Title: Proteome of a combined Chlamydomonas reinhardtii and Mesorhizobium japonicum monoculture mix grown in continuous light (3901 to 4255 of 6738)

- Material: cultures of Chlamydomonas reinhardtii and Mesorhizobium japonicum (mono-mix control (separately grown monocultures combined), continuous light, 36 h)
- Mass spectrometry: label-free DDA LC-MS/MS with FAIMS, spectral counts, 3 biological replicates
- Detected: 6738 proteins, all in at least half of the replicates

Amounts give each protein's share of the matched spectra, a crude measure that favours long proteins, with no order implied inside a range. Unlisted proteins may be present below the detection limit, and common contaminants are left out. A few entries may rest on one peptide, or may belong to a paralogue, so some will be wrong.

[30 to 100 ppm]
gene_or_accession,protein,organism
BLD10,Basal body protein 10,Chlamydomonas reinhardtii
CFAP20,Cilia- and flagella-associated protein 20,Chlamydomonas reinhardtii
CHLREDRAFT_174358,1-acyl-sn-glycerol-3-phosphate acyltransferase CHLREDRAFT_174358,Chlamydomonas reinhardtii
CHLRE_01g002250v5,N-acetyltransferase domain-containing protein,Chlamydomonas reinhardtii
CHLRE_01g015250v5,DNA polymerase,Chlamydomonas reinhardtii
CHLRE_01g017100v5,Phospholipid/glycerol acyltransferase domain-containing protein,Chlamydomonas reinhardtii
CHLRE_01g019700v5,Right handed beta helix domain-containing protein,Chlamydomonas reinhardtii
CHLRE_01g024650v5,C-type lectin domain-containing protein,Chlamydomonas reinhardtii
CHLRE_01g028650v5,Aminoglycoside phosphotransferase domain-containing protein,Chlamydomonas reinhardtii
CHLRE_01g033700v5,Uncharacterized protein,Chlamydomonas reinhardtii
CHLRE_01g036400v5,Uncharacterized protein,Chlamydomonas reinhardtii
CHLRE_01g036600v5,Exonuclease domain-containing protein,Chlamydomonas reinhardtii
CHLRE_01g037800v5,Thioredoxin domain-containing protein,Chlamydomonas reinhardtii
CHLRE_01g038950v5,Selenoprotein F,Chlamydomonas reinhardtii
CHLRE_01g044850v5,RING-type domain-containing protein,Chlamydomonas reinhardtii
CHLRE_01g049350v5,Peptidase M50 domain-containing protein,Chlamydomonas reinhardtii
CHLRE_01g049450v5,Uncharacterized protein,Chlamydomonas reinhardtii
CHLRE_01g050050v5,Protein arginine N-methyltransferase 2,Chlamydomonas reinhardtii
CHLRE_01g051800v5,Aminotransferase class I/classII large domain-containing protein,Chlamydomonas reinhardtii
CHLRE_01g053288v5,RNA 3'-terminal-phosphate cyclase (ATP),Chlamydomonas reinhardtii
CHLRE_01g058521v5,"GDP-Man:Man(3)GlcNAc(2)-PP-Dol alpha-1,2-mannosyltransferase",Chlamydomonas reinhardtii
CHLRE_02g077800v5,Flagellar associated protein,Chlamydomonas reinhardtii
CHLRE_02g080800v5,Uncharacterized protein,Chlamydomonas reinhardtii
CHLRE_02g082300v5,Ribosomal RNA-processing protein 14/surfeit locus protein 6 C-terminal domain-containing protein,Chlamydomonas reinhardtii
CHLRE_02g088100v5,Uncharacterized protein,Chlamydomonas reinhardtii
CHLRE_02g095070v5,Signal recognition particle 19 kDa protein,Chlamydomonas reinhardtii
CHLRE_02g095089v5,Inosine triphosphate pyrophosphatase,Chlamydomonas reinhardtii
CHLRE_02g095147v5,"Alpha-1,3/1,6-mannosyltransferase ALG2",Chlamydomonas reinhardtii
CHLRE_02g095600v5,Uncharacterized protein,Chlamydomonas reinhardtii
CHLRE_02g096400v5,type II protein arginine methyltransferase,Chlamydomonas reinhardtii
CHLRE_02g096601v5,Uncharacterized protein,Chlamydomonas reinhardtii
CHLRE_02g102350v5,Autophagy-related protein 3,Chlamydomonas reinhardtii
CHLRE_02g102950v5,protein-serine/threonine phosphatase,Chlamydomonas reinhardtii
CHLRE_02g105450v5,Uncharacterized protein,Chlamydomonas reinhardtii
CHLRE_02g107050v5,AAA+ ATPase domain-containing protein,Chlamydomonas reinhardtii
CHLRE_02g110250v5,J domain-containing protein,Chlamydomonas reinhardtii
CHLRE_02g112600v5,CBS domain-containing protein,Chlamydomonas reinhardtii
CHLRE_02g116000v5,DUF218 domain-containing protein,Chlamydomonas reinhardtii
CHLRE_02g117550v5,Uncharacterized protein,Chlamydomonas reinhardtii
CHLRE_02g119950v5,Uncharacterized protein,Chlamydomonas reinhardtii
CHLRE_02g120301v5,Selenoprotein H,Chlamydomonas reinhardtii
CHLRE_02g141606v5,Dynein axonemal heavy chain 7,Chlamydomonas reinhardtii
CHLRE_02g141950v5,CRAL-TRIO domain-containing protein,Chlamydomonas reinhardtii
CHLRE_02g144000v5,Pseudouridine-5'-phosphate glycosidase,Chlamydomonas reinhardtii
CHLRE_02g144001v5,Uncharacterized protein,Chlamydomonas reinhardtii
CHLRE_03g146447v5,Uncharacterized protein,Chlamydomonas reinhardtii
CHLRE_03g149851v5,Uncharacterized protein,Chlamydomonas reinhardtii
CHLRE_03g153900v5,FAD-binding domain-containing protein,Chlamydomonas reinhardtii
CHLRE_03g160450v5,Katanin p80 WD40 repeat-containing subunit B1 homolog,Chlamydomonas reinhardtii
CHLRE_03g167400v5,Uncharacterized protein,Chlamydomonas reinhardtii
CHLRE_03g170200v5,C2 domain-containing protein,Chlamydomonas reinhardtii
CHLRE_03g170750v5,U3 small nucleolar ribonucleoprotein protein IMP3,Chlamydomonas reinhardtii
CHLRE_03g172700v5,Uncharacterized protein,Chlamydomonas reinhardtii
CHLRE_03g176500v5,Uncharacterized protein,Chlamydomonas reinhardtii
CHLRE_03g178600v5,DNA topoisomerase I,Chlamydomonas reinhardtii
CHLRE_03g181450v5,Tectonic-1-3 N-terminal domain-containing protein,Chlamydomonas reinhardtii
CHLRE_03g185600v5,Lipoyl-binding domain-containing protein,Chlamydomonas reinhardtii
CHLRE_03g189650v5,histone acetyltransferase,Chlamydomonas reinhardtii
CHLRE_03g190800v5,Thymidylate kinase,Chlamydomonas reinhardtii
CHLRE_03g190900v5,PhoD-like phosphatase domain-containing protein,Chlamydomonas reinhardtii
CHLRE_03g193550v5,Uncharacterized protein,Chlamydomonas reinhardtii
CHLRE_03g197650v5,Plastid lipid-associated protein/fibrillin conserved domain-containing protein,Chlamydomonas reinhardtii
CHLRE_03g197850v5,Uncharacterized protein,Chlamydomonas reinhardtii
CHLRE_03g199983v5,Serine/threonine-protein phosphatase,Chlamydomonas reinhardtii
CHLRE_03g204750v5,tRNA-splicing endonuclease subunit Sen54 N-terminal domain-containing protein,Chlamydomonas reinhardtii
CHLRE_03g205650v5,Ubiquitin-like domain-containing protein,Chlamydomonas reinhardtii
CHLRE_03g206750v5,Uncharacterized protein,Chlamydomonas reinhardtii
CHLRE_03g208000v5,Single-stranded DNA binding protein Ssb-like OB fold domain-containing protein,Chlamydomonas reinhardtii
CHLRE_03g211073v5,protein-serine/threonine phosphatase,Chlamydomonas reinhardtii
CHLRE_03g211409v5,Uncharacterized protein,Chlamydomonas reinhardtii
CHLRE_03g211521v5,UspA domain-containing protein,Chlamydomonas reinhardtii
CHLRE_03g212753v5,Uncharacterized protein,Chlamydomonas reinhardtii
CHLRE_04g213985v5,J domain-containing protein,Chlamydomonas reinhardtii
CHLRE_04g216300v5,Proteasome assembly chaperone 3,Chlamydomonas reinhardtii
CHLRE_04g217933v5,Uncharacterized protein,Chlamydomonas reinhardtii
CHLRE_04g217934v5,Uncharacterized protein,Chlamydomonas reinhardtii
CHLRE_04g218300v5,U3 small nucleolar RNA-associated protein 25,Chlamydomonas reinhardtii
CHLRE_04g220700v5,Aurora kinase,Chlamydomonas reinhardtii
CHLRE_04g220950v5,Uncharacterized protein,Chlamydomonas reinhardtii
CHLRE_04g221850v5,Uncharacterized protein,Chlamydomonas reinhardtii
CHLRE_04g223900v5,CASP C-terminal domain-containing protein,Chlamydomonas reinhardtii
CHLRE_05g232004v5,DRBM domain-containing protein,Chlamydomonas reinhardtii
CHLRE_05g234647v5,HD/PDEase domain-containing protein,Chlamydomonas reinhardtii
CHLRE_05g236150v5,Uncharacterized protein,Chlamydomonas reinhardtii
CHLRE_05g237000v5,Methionine aminopeptidase,Chlamydomonas reinhardtii
CHLRE_05g237150v5,Uncharacterized protein,Chlamydomonas reinhardtii
CHLRE_05g238150v5,Uncharacterized protein,Chlamydomonas reinhardtii
CHLRE_05g241400v5,FAD-binding FR-type domain-containing protein,Chlamydomonas reinhardtii
CHLRE_05g242400v5,Uncharacterized protein,Chlamydomonas reinhardtii
CHLRE_05g243050v5,Thioredoxin domain-containing protein,Chlamydomonas reinhardtii
CHLRE_05g247000v5,PHD-type domain-containing protein,Chlamydomonas reinhardtii
CHLRE_05g248000v5,Uncharacterized protein,Chlamydomonas reinhardtii
CHLRE_06g260100v5,Uncharacterized protein,Chlamydomonas reinhardtii
CHLRE_06g260250v5,Uncharacterized protein,Chlamydomonas reinhardtii
CHLRE_06g260450v5,Uncharacterized protein,Chlamydomonas reinhardtii
CHLRE_06g265850v5,PDZ domain-containing protein,Chlamydomonas reinhardtii
CHLRE_06g267700v5,Peptidase S49 domain-containing protein,Chlamydomonas reinhardtii
CHLRE_06g274500v5,RRM domain-containing protein,Chlamydomonas reinhardtii
CHLRE_06g274600v5,Uncharacterized protein,Chlamydomonas reinhardtii
CHLRE_06g275450v5,Protein kinase domain-containing protein,Chlamydomonas reinhardtii
CHLRE_06g276700v5,N-carbamyl-L-amino acid amidohydrolase,Chlamydomonas reinhardtii
CHLRE_06g278101v5,Serine racemase,Chlamydomonas reinhardtii
CHLRE_06g278122v5,Lipid-binding serum glycoprotein C-terminal domain-containing protein,Chlamydomonas reinhardtii
CHLRE_06g278142v5,Uncharacterized protein,Chlamydomonas reinhardtii
CHLRE_06g278300v5,ALA-interacting subunit,Chlamydomonas reinhardtii
CHLRE_06g278350v5,Uncharacterized protein,Chlamydomonas reinhardtii
CHLRE_06g281800v5,Uncharacterized protein,Chlamydomonas reinhardtii
CHLRE_06g283550v5,Caltractin,Chlamydomonas reinhardtii
CHLRE_06g284650v5,Tyrosine specific protein phosphatases domain-containing protein,Chlamydomonas reinhardtii
CHLRE_06g292700v5,Uncharacterized protein,Chlamydomonas reinhardtii
CHLRE_06g299000v5,Uncharacterized protein,Chlamydomonas reinhardtii
CHLRE_06g299050v5,Acyltransferase,Chlamydomonas reinhardtii
CHLRE_06g309350v5,Uncharacterized protein,Chlamydomonas reinhardtii
CHLRE_07g316600v5,protein-tyrosine-phosphatase,Chlamydomonas reinhardtii
CHLRE_07g317100v5,Uncharacterized protein,Chlamydomonas reinhardtii
CHLRE_07g318450v5,Protein transport protein Sec61 subunit beta,Chlamydomonas reinhardtii
CHLRE_07g319900v5,Ribosomal RNA-processing protein 40,Chlamydomonas reinhardtii
CHLRE_07g321100v5,glycerol kinase,Chlamydomonas reinhardtii
CHLRE_07g322500v5,Uncharacterized protein,Chlamydomonas reinhardtii
CHLRE_07g324400v5,Uncharacterized protein,Chlamydomonas reinhardtii
CHLRE_07g325716v5,DNA ligase,Chlamydomonas reinhardtii
CHLRE_07g325723v5,adenylate kinase,Chlamydomonas reinhardtii
CHLRE_07g333900v5,Putative NADH:ubiquinone oxidoreductase 12.5 kDa subunit,Chlamydomonas reinhardtii
CHLRE_07g334350v5,Aminoglycoside phosphotransferase domain-containing protein,Chlamydomonas reinhardtii
CHLRE_07g335750v5,Uncharacterized protein,Chlamydomonas reinhardtii
CHLRE_07g338400v5,Decapping nuclease,Chlamydomonas reinhardtii
CHLRE_07g340750v5,Exonuclease domain-containing protein,Chlamydomonas reinhardtii
CHLRE_07g346900v5,Pherophorin domain-containing protein,Chlamydomonas reinhardtii
CHLRE_07g349850v5,Uncharacterized protein,Chlamydomonas reinhardtii
CHLRE_07g351050v5,Uncharacterized protein,Chlamydomonas reinhardtii
CHLRE_07g354100v5,Elongator complex protein 3,Chlamydomonas reinhardtii
CHLRE_08g358546v5,Uncharacterized protein,Chlamydomonas reinhardtii
CHLRE_08g358751v5,Uncharacterized protein,Chlamydomonas reinhardtii
CHLRE_08g359600v5,Uncharacterized protein,Chlamydomonas reinhardtii
CHLRE_08g362100v5,PAS domain-containing protein,Chlamydomonas reinhardtii
CHLRE_08g362800v5,Uncharacterized protein,Chlamydomonas reinhardtii
CHLRE_08g363700v5,Uncharacterized protein,Chlamydomonas reinhardtii
CHLRE_08g364300v5,VWFA domain-containing protein,Chlamydomonas reinhardtii
CHLRE_08g364450v5,Uncharacterized protein,Chlamydomonas reinhardtii
CHLRE_08g367800v5,Nudix hydrolase domain-containing protein,Chlamydomonas reinhardtii
CHLRE_08g369300v5,procollagen-proline 4-dioxygenase,Chlamydomonas reinhardtii
CHLRE_08g372850v5,Zinc finger ZPR1-type domain-containing protein,Chlamydomonas reinhardtii
CHLRE_08g374050v5,DNA polymerase delta small subunit,Chlamydomonas reinhardtii
CHLRE_08g377150v5,Uncharacterized protein,Chlamydomonas reinhardtii
CHLRE_08g379700v5,phosphoacetylglucosamine mutase,Chlamydomonas reinhardtii
CHLRE_08g382515v5,CTLH domain-containing protein,Chlamydomonas reinhardtii
CHLRE_08g385200v5,Small nuclear ribonucleoprotein E,Chlamydomonas reinhardtii
CHLRE_08g386000v5,Agenet-like domain-containing protein,Chlamydomonas reinhardtii
CHLRE_09g386167v5,Methyltransferase domain-containing protein,Chlamydomonas reinhardtii
CHLRE_09g386756v5,Methyltransferase FkbM domain-containing protein,Chlamydomonas reinhardtii
CHLRE_09g387100v5,AMP-activated protein kinase glycogen-binding domain-containing protein,Chlamydomonas reinhardtii
CHLRE_09g388550v5,Large ribosomal subunit protein bL21m,Chlamydomonas reinhardtii
CHLRE_09g392950v5,tRNA/rRNA methyltransferase SpoU type domain-containing protein,Chlamydomonas reinhardtii
CHLRE_09g393800v5,Uncharacterized protein,Chlamydomonas reinhardtii
CHLRE_09g395362v5,Uncharacterized protein,Chlamydomonas reinhardtii
CHLRE_09g400550v5,Uncharacterized protein,Chlamydomonas reinhardtii
CHLRE_09g401145v5,Endonuclease/exonuclease/phosphatase domain-containing protein,Chlamydomonas reinhardtii
CHLRE_09g405550v5,Mitochondrial import inner membrane translocase subunit Tim21,Chlamydomonas reinhardtii
CHLRE_09g405600v5,Uncharacterized protein,Chlamydomonas reinhardtii
CHLRE_09g407600v5,Thiaminase-2/PQQC domain-containing protein,Chlamydomonas reinhardtii
CHLRE_09g407650v5,Uncharacterized protein,Chlamydomonas reinhardtii
CHLRE_09g409200v5,Uncharacterized protein,Chlamydomonas reinhardtii
CHLRE_09g410350v5,Uncharacterized protein,Chlamydomonas reinhardtii
CHLRE_10g420700v5,Uncharacterized protein,Chlamydomonas reinhardtii
CHLRE_10g421200v5,Uncharacterized protein,Chlamydomonas reinhardtii
CHLRE_10g427650v5,Uncharacterized protein,Chlamydomonas reinhardtii
CHLRE_10g434900v5,D-lactate dehydrogenase (cytochrome),Chlamydomonas reinhardtii
CHLRE_10g436000v5,PLAT domain-containing protein,Chlamydomonas reinhardtii
CHLRE_10g436950v5,TLDc domain-containing protein,Chlamydomonas reinhardtii
CHLRE_10g437850v5,Nuclear cap-binding protein subunit 2,Chlamydomonas reinhardtii
CHLRE_10g439250v5,Uncharacterized protein,Chlamydomonas reinhardtii
CHLRE_10g439650v5,Conserved oligomeric Golgi complex subunit 8,Chlamydomonas reinhardtii
CHLRE_10g440750v5,DNA topoisomerase 2,Chlamydomonas reinhardtii
CHLRE_10g441500v5,Ubiquitin thioesterase,Chlamydomonas reinhardtii
CHLRE_10g442000v5,Uncharacterized protein,Chlamydomonas reinhardtii
CHLRE_10g446550v5,V-type proton ATPase subunit F,Chlamydomonas reinhardtii
CHLRE_10g447350v5,Protein transport protein SEC23,Chlamydomonas reinhardtii
CHLRE_10g448000v5,Uncharacterized protein,Chlamydomonas reinhardtii
CHLRE_10g448600v5,KIF-binding protein,Chlamydomonas reinhardtii
CHLRE_10g448950v5,Endonuclease/exonuclease/phosphatase domain-containing protein,Chlamydomonas reinhardtii
CHLRE_10g450500v5,CBM20 domain-containing protein,Chlamydomonas reinhardtii
CHLRE_10g452500v5,NUC153 domain-containing protein,Chlamydomonas reinhardtii
CHLRE_10g457100v5,Nitroreductase domain-containing protein,Chlamydomonas reinhardtii
CHLRE_10g459950v5,Uncharacterized protein,Chlamydomonas reinhardtii
CHLRE_10g461650v5,Uncharacterized protein,Chlamydomonas reinhardtii
CHLRE_10g461950v5,Proteasome subunit beta,Chlamydomonas reinhardtii
CHLRE_10g463150v5,Uncharacterized protein,Chlamydomonas reinhardtii
CHLRE_10g464650v5,Uncharacterized protein,Chlamydomonas reinhardtii
CHLRE_11g467524v5,Uridine diphosphate glucose pyrophosphatase NUDT14,Chlamydomonas reinhardtii
CHLRE_11g467620v5,Uncharacterized protein,Chlamydomonas reinhardtii
CHLRE_11g467681v5,PX domain-containing protein,Chlamydomonas reinhardtii
CHLRE_11g467705v5,V-type proton ATPase subunit a,Chlamydomonas reinhardtii
CHLRE_11g475850v5,Uncharacterized protein,Chlamydomonas reinhardtii
CHLRE_11g476250v5,RING-type E3 ubiquitin transferase,Chlamydomonas reinhardtii
CHLRE_11g481115v5,C2H2-type domain-containing protein,Chlamydomonas reinhardtii
CHLRE_12g487850v5,Arf,Chlamydomonas reinhardtii
CHLRE_12g488450v5,Uncharacterized protein,Chlamydomonas reinhardtii
CHLRE_12g497400v5,Uncharacterized protein,Chlamydomonas reinhardtii
CHLRE_12g497652v5,Cinnamoyl-CoA reductase,Chlamydomonas reinhardtii
CHLRE_12g498050v5,Cleavage and polyadenylation specificity factor,Chlamydomonas reinhardtii
CHLRE_12g498800v5,CRAL-TRIO domain-containing protein,Chlamydomonas reinhardtii
CHLRE_12g499100v5,GRIP domain-containing protein,Chlamydomonas reinhardtii
CHLRE_12g504300v5,Uncharacterized protein,Chlamydomonas reinhardtii
CHLRE_12g506650v5,RIC1 C-terminal alpha solenoid region domain-containing protein,Chlamydomonas reinhardtii
CHLRE_12g509300v5,Uncharacterized protein,Chlamydomonas reinhardtii
CHLRE_12g510400v5,Uncharacterized protein,Chlamydomonas reinhardtii
CHLRE_12g511100v5,Tim44-like domain-containing protein,Chlamydomonas reinhardtii
CHLRE_12g515250v5,FPL domain-containing protein,Chlamydomonas reinhardtii
CHLRE_12g515700v5,Uncharacterized protein,Chlamydomonas reinhardtii
CHLRE_12g518650v5,3-beta hydroxysteroid dehydrogenase/isomerase domain-containing protein,Chlamydomonas reinhardtii
CHLRE_12g518950v5,Phosphoglycerate mutase-like protein,Chlamydomonas reinhardtii
CHLRE_12g527500v5,Uncharacterized protein,Chlamydomonas reinhardtii
CHLRE_12g529350v5,Methyltransferase type 11 domain-containing protein,Chlamydomonas reinhardtii
CHLRE_12g531700v5,AMP deaminase,Chlamydomonas reinhardtii
CHLRE_12g532050v5,Uncharacterized protein,Chlamydomonas reinhardtii
CHLRE_12g534400v5,Cupin domain-containing protein,Chlamydomonas reinhardtii
CHLRE_12g535700v5,Uncharacterized protein,Chlamydomonas reinhardtii
CHLRE_12g541450v5,Ysc84 actin-binding domain-containing protein,Chlamydomonas reinhardtii
CHLRE_12g541850v5,acylphosphatase,Chlamydomonas reinhardtii
CHLRE_12g544900v5,Ubiquitin-like domain-containing protein,Chlamydomonas reinhardtii
CHLRE_12g549700v5,K Homology domain-containing protein,Chlamydomonas reinhardtii
CHLRE_12g550750v5,"Succinate dehydrogenase assembly factor 2, mitochondrial",Chlamydomonas reinhardtii
CHLRE_12g554953v5,Electron transfer flavoprotein subunit beta,Chlamydomonas reinhardtii
CHLRE_12g559850v5,Uncharacterized protein,Chlamydomonas reinhardtii
CHLRE_12g560400v5,J domain-containing protein,Chlamydomonas reinhardtii
CHLRE_13g568750v5,CUE domain-containing protein,Chlamydomonas reinhardtii
CHLRE_13g571300v5,ACT domain-containing protein,Chlamydomonas reinhardtii
CHLRE_13g571450v5,Cytochrome b5 heme-binding domain-containing protein,Chlamydomonas reinhardtii
CHLRE_13g586200v5,Uncharacterized protein,Chlamydomonas reinhardtii
CHLRE_13g588700v5,Uncharacterized protein,Chlamydomonas reinhardtii
CHLRE_13g590950v5,Uncharacterized protein,Chlamydomonas reinhardtii
CHLRE_13g591951v5,Uncharacterized protein,Chlamydomonas reinhardtii
CHLRE_14g611517v5,GST C-terminal domain-containing protein,Chlamydomonas reinhardtii
CHLRE_14g616250v5,Coenzyme Q-binding protein COQ10 START domain-containing protein,Chlamydomonas reinhardtii
CHLRE_14g618050v5,Plastid lipid-associated protein/fibrillin conserved domain-containing protein,Chlamydomonas reinhardtii
CHLRE_14g620150v5,Peptidase M48 domain-containing protein,Chlamydomonas reinhardtii
CHLRE_14g620300v5,anthranilate synthase,Chlamydomonas reinhardtii
CHLRE_14g630150v5,RING-type domain-containing protein,Chlamydomonas reinhardtii
CHLRE_14g630871v5,CobW C-terminal domain-containing protein,Chlamydomonas reinhardtii
CHLRE_15g635200v5,Mitochondrial fission 1 protein,Chlamydomonas reinhardtii
CHLRE_15g639650v5,RAP domain-containing protein,Chlamydomonas reinhardtii
CHLRE_16g648800v5,FHA domain-containing protein,Chlamydomonas reinhardtii
CHLRE_16g649400v5,PUA domain-containing protein,Chlamydomonas reinhardtii
CHLRE_16g650700v5,Uncharacterized protein,Chlamydomonas reinhardtii
CHLRE_16g661800v5,Uncharacterized protein,Chlamydomonas reinhardtii
CHLRE_16g663150v5,Uncharacterized protein,Chlamydomonas reinhardtii
CHLRE_16g663600v5,Major facilitator superfamily (MFS) profile domain-containing protein,Chlamydomonas reinhardtii
CHLRE_16g676850v5,AAA+ ATPase domain-containing protein,Chlamydomonas reinhardtii
CHLRE_16g679150v5,Amidohydrolase-related domain-containing protein,Chlamydomonas reinhardtii
CHLRE_16g679500v5,NADH:ubiquinone oxidoreductase B8 subunit,Chlamydomonas reinhardtii
CHLRE_16g680600v5,Uncharacterized protein,Chlamydomonas reinhardtii
CHLRE_16g684250v5,Uncharacterized protein,Chlamydomonas reinhardtii
CHLRE_16g685500v5,Galactose oxidase,Chlamydomonas reinhardtii
CHLRE_16g687200v5,Uncharacterized protein,Chlamydomonas reinhardtii
CHLRE_16g688190v5,Importin N-terminal domain-containing protein,Chlamydomonas reinhardtii
CHLRE_16g688750v5,RED-like N-terminal domain-containing protein,Chlamydomonas reinhardtii
CHLRE_16g690000v5,Hydroxyproline O-arabinosyltransferase-like domain-containing protein,Chlamydomonas reinhardtii
CHLRE_16g692050v5,Uncharacterized protein,Chlamydomonas reinhardtii
CHLRE_16g692300v5,Uncharacterized protein,Chlamydomonas reinhardtii
CHLRE_17g698365v5,Uncharacterized protein,Chlamydomonas reinhardtii
CHLRE_17g699300v5,Uncharacterized protein,Chlamydomonas reinhardtii
CHLRE_17g702800v5,Uncharacterized protein,Chlamydomonas reinhardtii
CHLRE_17g702900v5,GPR1/FUN34/yaaH family protein,Chlamydomonas reinhardtii
CHLRE_17g705900v5,Uncharacterized protein,Chlamydomonas reinhardtii
CHLRE_17g707100v5,Uncharacterized protein,Chlamydomonas reinhardtii
CHLRE_17g718800v5,Calcineurin-like phosphoesterase domain-containing protein,Chlamydomonas reinhardtii
CHLRE_17g722350v5,Uncharacterized protein,Chlamydomonas reinhardtii
CHLRE_17g725950v5,Sulfotransferase,Chlamydomonas reinhardtii
CHLRE_17g726250v5,Uncharacterized protein,Chlamydomonas reinhardtii
CHLRE_17g728250v5,Peroxin/Ferlin domain-containing protein,Chlamydomonas reinhardtii
CHLRE_17g731591v5,Uncharacterized protein,Chlamydomonas reinhardtii
CHLRE_17g735950v5,Uncharacterized protein,Chlamydomonas reinhardtii
CHLRE_17g741750v5,Uncharacterized protein,Chlamydomonas reinhardtii
CLPT3,"ATP-dependent Clp protease ATP-binding subunit CLPT3, chloroplastic",Chlamydomonas reinhardtii
CYC1,Cytochrome c,Chlamydomonas reinhardtii
cysH,Adenosine 5'-phosphosulfate reductase,Mesorhizobium japonicum
deoB,Phosphopentomutase,Mesorhizobium japonicum
FEN1,Flap endonuclease 1,Chlamydomonas reinhardtii
glgA,Glycogen synthase,Mesorhizobium japonicum
GP1,Vegetative cell wall protein gp1,Chlamydomonas reinhardtii
HST,"Homogentisate solanesyltransferase, chloroplastic",Chlamydomonas reinhardtii
LC1,Dynein axonemal light chain 1,Chlamydomonas reinhardtii
mll0680,UPF0173 metal-dependent hydrolase mll0680,Mesorhizobium japonicum
mll0792,Ferredoxin--NADP reductase,Mesorhizobium japonicum
mlr5144,UPF0303 protein mlr5144,Mesorhizobium japonicum
RSP1,Flagellar radial spoke protein 1,Chlamydomonas reinhardtii
RSP2,Flagellar radial spoke protein 2,Chlamydomonas reinhardtii
ssuD2,Alkanesulfonate monooxygenase 2,Mesorhizobium japonicum
tatA,Sec-independent protein translocase protein TatA,Mesorhizobium japonicum
trpC,Indole-3-glycerol phosphate synthase,Mesorhizobium japonicum
ureE,Urease accessory protein UreE,Mesorhizobium japonicum
WP_010909128.1,histone deacetylase family protein,Mesorhizobium japonicum
WP_010909529.1,AMP-binding protein,Mesorhizobium japonicum
WP_010909560.1,RidA family protein,Mesorhizobium japonicum
WP_010909847.1,MucR family transcriptional regulator,Mesorhizobium japonicum
WP_010909880.1,Mth938-like domain-containing protein,Mesorhizobium japonicum
WP_010909926.1,xanthine dehydrogenase family protein molybdopterin-binding subunit,Mesorhizobium japonicum
WP_010910048.1,pyridoxal phosphate-dependent aminotransferase,Mesorhizobium japonicum
WP_010910125.1,uroporphyrinogen-III C-methyltransferase,Mesorhizobium japonicum
WP_010910777.1,DUF1801 domain-containing protein,Mesorhizobium japonicum
WP_010910890.1,TetR/AcrR family transcriptional regulator,Mesorhizobium japonicum
WP_010910960.1,GatB/YqeY domain-containing protein,Mesorhizobium japonicum
WP_010911728.1,diaminopimelate decarboxylase,Mesorhizobium japonicum
WP_010911912.1,hypothetical protein,Mesorhizobium japonicum
WP_010912104.1,nucleoside diphosphate kinase regulator,Mesorhizobium japonicum
WP_010912162.1,LPS assembly lipoprotein LptE,Mesorhizobium japonicum
WP_010912164.1,YggS family pyridoxal phosphate-dependent enzyme,Mesorhizobium japonicum
WP_010912302.1,DUF3052 family protein,Mesorhizobium japonicum
WP_010912335.1,DUF1579 family protein,Mesorhizobium japonicum
WP_010912350.1,pyridoxamine 5'-phosphate oxidase family protein,Mesorhizobium japonicum
WP_010912422.1,CoA ester lyase,Mesorhizobium japonicum
WP_010912500.1,ABC transporter ATP-binding protein,Mesorhizobium japonicum
WP_010912558.1,threonine/serine dehydratase,Mesorhizobium japonicum
WP_010912706.1,hydantoinase/oxoprolinase family protein,Mesorhizobium japonicum
WP_010913214.1,cysteine desulfurase-like protein,Mesorhizobium japonicum
WP_010913294.1,efflux RND transporter periplasmic adaptor subunit,Mesorhizobium japonicum
WP_010913297.1,FAD-dependent oxidoreductase,Mesorhizobium japonicum
WP_010913303.1,DUF1513 domain-containing protein,Mesorhizobium japonicum
WP_010913817.1,hypothetical protein,Mesorhizobium japonicum
WP_010914481.1,transporter substrate-binding domain-containing protein,Mesorhizobium japonicum
WP_010914572.1,sugar ABC transporter substrate-binding protein,Mesorhizobium japonicum
WP_010914615.1,L-rhamnose mutarotase,Mesorhizobium japonicum
WP_010914833.1,molybdenum cofactor biosynthesis protein B,Mesorhizobium japonicum
WP_010915347.1,AAA family ATPase,Mesorhizobium japonicum
WP_010915477.1,insulinase family protein,Mesorhizobium japonicum
WP_010915499.1,DUF3828 domain-containing protein,Mesorhizobium japonicum
WP_010915509.1,glycine C-acetyltransferase,Mesorhizobium japonicum
WP_010915763.1,thermonuclease family protein,Mesorhizobium japonicum
WP_010916247.1,methyl-accepting chemotaxis protein,Mesorhizobium japonicum
WP_044547538.1,ATP12 family chaperone protein,Mesorhizobium japonicum
WP_044547598.1,hypothetical protein,Mesorhizobium japonicum
WP_044547821.1,OmpP1/FadL family transporter,Mesorhizobium japonicum
WP_044547850.1,phasin family protein,Mesorhizobium japonicum
WP_044547951.1,NADH-ubiquinone dehydrogenase,Mesorhizobium japonicum
WP_044548268.1,excinuclease ABC subunit UvrB,Mesorhizobium japonicum
WP_044548281.1,ATP-grasp domain-containing protein,Mesorhizobium japonicum
WP_044548317.1,bifunctional phosphopantothenoylcysteine decarboxylase/phosphopantothenate--cysteine ligase CoaBC,Mesorhizobium japonicum
WP_044548320.1,amidase,Mesorhizobium japonicum
WP_044548325.1,adenylate/guanylate cyclase domain-containing protein,Mesorhizobium japonicum
WP_044548503.1,Xaa-Pro peptidase family protein,Mesorhizobium japonicum
WP_044548617.1,YidB family protein,Mesorhizobium japonicum
WP_044548694.1,"phosphonate metabolism protein/1,5-bisphosphokinase (PRPP-forming) PhnN",Mesorhizobium japonicum
WP_044549571.1,alcohol dehydrogenase family protein,Mesorhizobium japonicum
WP_044550849.1,TetR/AcrR family transcriptional regulator,Mesorhizobium japonicum
WP_044551259.1,LysR family transcriptional regulator,Mesorhizobium japonicum
WP_044551637.1,DUF1365 domain-containing protein,Mesorhizobium japonicum
WP_052292093.1,D-alanyl-D-alanine carboxypeptidase,Mesorhizobium japonicum
WP_157866133.1,helix-turn-helix transcriptional regulator,Mesorhizobium japonicum
WP_244420637.1,beta-lactamase family protein,Mesorhizobium japonicum
WP_244420655.1,ATP-binding cassette domain-containing protein,Mesorhizobium japonicum
WP_244420713.1,glycosyltransferase,Mesorhizobium japonicum
WP_244420715.1,ABC-type transport auxiliary lipoprotein family protein,Mesorhizobium japonicum
WP_244420781.1,hypothetical protein,Mesorhizobium japonicum
WP_244420817.1,polyprenyl synthetase family protein,Mesorhizobium japonicum
WP_244420840.1,triose-phosphate isomerase,Mesorhizobium japonicum